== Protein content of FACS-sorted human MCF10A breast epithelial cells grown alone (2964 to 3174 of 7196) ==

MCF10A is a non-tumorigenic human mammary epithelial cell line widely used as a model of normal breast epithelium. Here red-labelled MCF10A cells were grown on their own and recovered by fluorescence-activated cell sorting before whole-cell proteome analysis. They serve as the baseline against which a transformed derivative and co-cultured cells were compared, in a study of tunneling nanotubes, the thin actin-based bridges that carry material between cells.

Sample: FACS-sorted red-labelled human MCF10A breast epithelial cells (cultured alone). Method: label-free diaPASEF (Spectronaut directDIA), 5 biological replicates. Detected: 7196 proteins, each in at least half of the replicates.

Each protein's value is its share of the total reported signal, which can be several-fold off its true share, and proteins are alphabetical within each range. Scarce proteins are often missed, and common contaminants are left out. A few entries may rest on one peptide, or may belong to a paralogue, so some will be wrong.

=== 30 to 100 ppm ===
  AARS2, Alanine--tRNA ligase, mitochondrial
  ABRAXAS2, BRISC complex subunit Abraxas 2
  ADAM10, Disintegrin and metalloproteinase domain-containing protein 10
  ADISSP, Adipose-secreted signaling protein
  ADPRS, ADP-ribosylhydrolase ARH3
  AFG2A, ATPase family gene 2 protein homolog A
  AFG2B, ATPase family gene 2 protein homolog B
  ANKHD1, Ankyrin repeat and KH domain-containing protein 1
  AP1G2, AP-1 complex subunit gamma-like 2
  APP, Amyloid-beta precursor protein
  ARAP3, Arf-GAP with Rho-GAP domain, ANK repeat and PH domain-containing protein 3
  ARFGAP3, ADP-ribosylation factor GTPase-activating protein 3
  ARIH1, E3 ubiquitin-protein ligase ARIH1
  ARPC5L, Actin-related protein 2/3 complex subunit 5-like protein
  ARPP19, cAMP-regulated phosphoprotein 19
  ASMTL, Probable bifunctional dTTP/UTP pyrophosphatase/methyltransferase protein
  ATXN2, Ataxin-2
  AUH, Methylglutaconyl-CoA hydratase, mitochondrial
  BACC1, BPTF-associated chromatin complex component 1
  BCAR1, Breast cancer anti-estrogen resistance protein 1
  BCR, Breakpoint cluster region protein
  BIN1, Myc box-dependent-interacting protein 1
  C2orf49, Ashwin
  CA13, Carbonic anhydrase 13
  CAMSAP2, Calmodulin-regulated spectrin-associated protein 2
  CCDC25, Coiled-coil domain-containing protein 25
  CCNK, Cyclin-K
  CDC27, Cell division cycle protein 27 homolog
  CDK9, Cyclin-dependent kinase 9
  CDKN2AIP, CDKN2A-interacting protein
  CHD1, Chromodomain-helicase-DNA-binding protein 1
  CHD2, Chromodomain-helicase-DNA-binding protein 2
  CHTOP, Chromatin target of PRMT1 protein
  CIAO1, Probable cytosolic iron-sulfur protein assembly protein CIAO1
  CLN6, Ceroid-lipofuscinosis neuronal protein 6
  CNIH4, Protein cornichon homolog 4
  COG5, Conserved oligomeric Golgi complex subunit 5
  COMMD2, COMM domain-containing protein 2
  COPS7B, COP9 signalosome complex subunit 7b
  COX7C, Cytochrome c oxidase subunit 7C, mitochondrial
  CRIP2, Cysteine-rich protein 2
  CSNK2A2, Casein kinase II subunit alpha'
  CXADR, Coxsackievirus and adenovirus receptor
  DAG1, Dystroglycan 1
  DBR1, Lariat debranching enzyme
  DDAH1, N(G),N(G)-dimethylarginine dimethylaminohydrolase 1
  DDI2, Protein DDI1 homolog 2
  DDX56, Probable ATP-dependent RNA helicase DDX56
  DENND10P1/DENND10, Putative DENN domain-containing protein 10 B
  DENND4C, DENN domain-containing protein 4C
  DGLUCY, D-glutamate cyclase, mitochondrial
  DOCK1, Dedicator of cytokinesis protein 1
  DOCK2, Dedicator of cytokinesis protein 2
  DSG3, Desmoglein-3
  DUS1L, tRNA-dihydrouridine(16/17) synthase [NAD(P)(+)]-like
  EARS2, Nondiscriminating glutamyl-tRNA synthetase EARS2, mitochondrial
  EDC3, Enhancer of mRNA-decapping protein 3
  EEFSEC, Selenocysteine-specific elongation factor
  EGFR, Epidermal growth factor receptor
  EGLN1, Egl nine homolog 1
  EIF4A2, Eukaryotic initiation factor 4A-II
  ELOVL5, Very long chain fatty acid elongase 5
  EMC3, ER membrane protein complex subunit 3
  EMC4, ER membrane protein complex subunit 4
  EPB41, Protein 4.1
  EPS15L1, Epidermal growth factor receptor substrate 15-like 1
  ERAP1, Endoplasmic reticulum aminopeptidase 1
  ERGIC3, Endoplasmic reticulum-Golgi intermediate compartment protein 3
  ESF1, ESF1 homolog
  EXOC2, Exocyst complex component 2
  EXOC3, Exocyst complex component 3
  EXOC6, Exocyst complex component 6
  EXOC7, Exocyst complex component 7
  FAF1, FAS-associated factor 1
  FHL3, Four and a half LIM domains protein 3
  FTSJ3, pre-rRNA 2'-O-ribose RNA methyltransferase FTSJ3
  FYCO1, FYVE and coiled-coil domain-containing protein 1
  GALK2, N-acetylgalactosamine kinase
  GATB, Glutamyl-tRNA(Gln) amidotransferase subunit B, mitochondrial
  GCAT, 2-amino-3-ketobutyrate coenzyme A ligase, mitochondrial
  GIPC1, PDZ domain-containing protein GIPC1
  GNA15, Guanine nucleotide-binding protein subunit alpha-15
  GNPDA2, Glucosamine-6-phosphate deaminase 2
  GOLGA5, Golgin subfamily A member 5
  GPC1, Glypican-1
  HACD2, Very-long-chain (3R)-3-hydroxyacyl-CoA dehydratase 2
  HCCS, Holocytochrome c-type synthase
  HDAC3, Histone deacetylase 3
  INTS12, Integrator complex subunit 12
  INTS14, Integrator complex subunit 14
  INTS9, Integrator complex subunit 9
  IRF3, Interferon regulatory factor 3
  IRGQ, Immunity-related GTPase family Q protein
  ITPA, Inosine triphosphate pyrophosphatase
  JPT1, Jupiter microtubule associated homolog 1
  JUNB, Transcription factor JunB
  KIF13B, Kinesin-like protein KIF13B
  KPNA3, Importin subunit alpha-4
  LAMTOR4, Ragulator complex protein LAMTOR4
  LRCH1, Leucine-rich repeat and calponin homology domain-containing protein 1
  LYSMD2, LysM and putative peptidoglycan-binding domain-containing protein 2
  LZIC, Protein LZIC
  MAIP1, m-AAA protease-interacting protein 1, mitochondrial
  MAP2, Microtubule-associated protein 2
  MBD2, Methyl-CpG-binding domain protein 2
  MED16, Mediator of RNA polymerase II transcription subunit 16
  METAP2, Methionine aminopeptidase 2
  MPZL2, Myelin protein zero-like protein 2
  MRPL28, Large ribosomal subunit protein bL28m
  MRPS33, Small ribosomal subunit protein mS33
  MTPAP, Poly(A) RNA polymerase, mitochondrial
  NAGK, N-acetyl-D-glucosamine kinase
  NCAPG, Condensin complex subunit 3
  NDUFB7, NADH dehydrogenase [ubiquinone] 1 beta subcomplex subunit 7
  NDUFS3, NADH dehydrogenase [ubiquinone] iron-sulfur protein 3, mitochondrial
  NDUFS4, NADH dehydrogenase [ubiquinone] iron-sulfur protein 4, mitochondrial
  NFIC, Nuclear factor 1 C-type
  NIFK, MKI67 FHA domain-interacting nucleolar phosphoprotein
  NRAS, GTPase NRas
  NT5DC2, 5'-nucleotidase domain-containing protein 2
  NUDT4, Diphosphoinositol polyphosphate phosphohydrolase 2
  ODR4, Protein odr-4 homolog
  OS9, Protein OS-9
  OSBPL5, Oxysterol-binding protein-related protein 5
  PELO, Protein pelota homolog
  PFKFB3, 6-phosphofructo-2-kinase/fructose-2,6-bisphosphatase 3
  PGM2L1, Glucose 1,6-bisphosphate synthase
  PHF3, PHD finger protein 3
  PLEKHA6, Pleckstrin homology domain-containing family A member 6
  PNO1, RNA-binding protein PNO1
  POLR1B, DNA-directed RNA polymerase I subunit RPA2
  POLR2L, DNA-directed RNA polymerases I, II, and III subunit RPABC5
  PPIL4, Peptidyl-prolyl cis-trans isomerase-like 4
  PPOX, Protoporphyrinogen oxidase
  PPP1R10, Serine/threonine-protein phosphatase 1 regulatory subunit 10
  PPP1R13L, RelA-associated inhibitor
  PPP1R18, Phostensin
  PRAF2, PRA1 family protein 2
  PRCP, Lysosomal Pro-X carboxypeptidase
  PSMG3, Proteasome assembly chaperone 3
  PTGR2, Prostaglandin reductase 2
  PTPN12, Tyrosine-protein phosphatase non-receptor type 12
  PTTG1IP, Pituitary tumor-transforming gene 1 protein-interacting protein
  PXN, Paxillin
  PYCR3, Pyrroline-5-carboxylate reductase 3
  RAB43, Ras-related protein Rab-43
  RABEPK, Rab9 effector protein with kelch motifs
  RAPH1, Ras-associated and pleckstrin homology domains-containing protein 1
  REEP6, Receptor expression-enhancing protein 6
  RELA, Transcription factor p65
  REXO4, RNA exonuclease 4
  RFC1, Replication factor C subunit 1
  RICTOR, Rapamycin-insensitive companion of mTOR
  RIN1, Ras and Rab interactor 1
  RIOK1, Serine/threonine-protein kinase RIO1
  RNF213, E3 ubiquitin-protein ligase RNF213
  RNF214, RING finger protein 214
  RNF40, E3 ubiquitin-protein ligase BRE1B
  RNF7, RING-box protein 2
  RPF1, Ribosome production factor 1
  RPS19BP1, Active regulator of SIRT1
  RTCA, RNA 3'-terminal phosphate cyclase
  SBF1, Myotubularin-related protein 5
  SCFD2, Sec1 family domain-containing protein 2
  SCYL1, N-terminal kinase-like protein
  SDF2L1, Stromal cell-derived factor 2-like protein 1
  SEC11C, Signal peptidase complex catalytic subunit SEC11C
  SELENBP1, Methanethiol oxidase
  SELENOT, Thioredoxin reductase-like selenoprotein T
  SEPHS1, Selenide, water dikinase 1
  SLAIN2, SLAIN motif-containing protein 2
  SLC25A20, Mitochondrial carnitine/acylcarnitine carrier protein
  SLC2A1, Solute carrier family 2, facilitated glucose transporter member 1
  SLC39A10, Zinc transporter ZIP10
  SLC6A15, Sodium-dependent neutral amino acid transporter B(0)AT2
  SLC7A1, High affinity cationic amino acid transporter 1
  SLC7A6, Y+L amino acid transporter 2
  SMARCD2, SWI/SNF-related matrix-associated actin-dependent regulator of chromatin subfamily D member 2
  SNRPF, Small nuclear ribonucleoprotein F
  SPINT2, Kunitz-type protease inhibitor 2
  SSH3, Protein phosphatase Slingshot homolog 3
  STIM1, Stromal interaction molecule 1
  STRIP1, Striatin-interacting protein 1
  STX6, Syntaxin-6
  SYNJ2BP, Synaptojanin-2-binding protein
  TANC1, Protein TANC1
  TBC1D2, TBC1 domain family member 2A
  TBCC, Tubulin-specific chaperone C
  TELO2, Telomere length regulation protein TEL2 homolog
  TFAP2A, Transcription factor AP-2-alpha
  TM9SF1, Transmembrane 9 superfamily member 1
  TMEM14C, Transmembrane protein 14C
  TMEM205, Transmembrane protein 205
  TMOD2, Tropomodulin-2
  TNPO3, Transportin-3
  TRAPPC1, Trafficking protein particle complex subunit 1
  TRAPPC2L, Trafficking protein particle complex subunit 2-like protein
  TRAPPC5, Trafficking protein particle complex subunit 5
  TSPAN3, Tetraspanin-3
  TUBGCP3, Gamma-tubulin complex component 3
  TXNRD3, Thioredoxin reductase 3
  UNC119B, Protein unc-119 homolog B
  USP48, Ubiquitin carboxyl-terminal hydrolase 48
  VAMP7, Vesicle-associated membrane protein 7
  VPS16, Vacuolar protein sorting-associated protein 16 homolog
  VPS36, Vacuolar protein-sorting-associated protein 36
  WASHC2A, WASH complex subunit 2A
  WASL, Actin nucleation-promoting factor WASL
  XDH, Xanthine dehydrogenase/oxidase
  XPC, DNA repair protein complementing XP-C cells
  YTHDC2, 3'-5' RNA helicase YTHDC2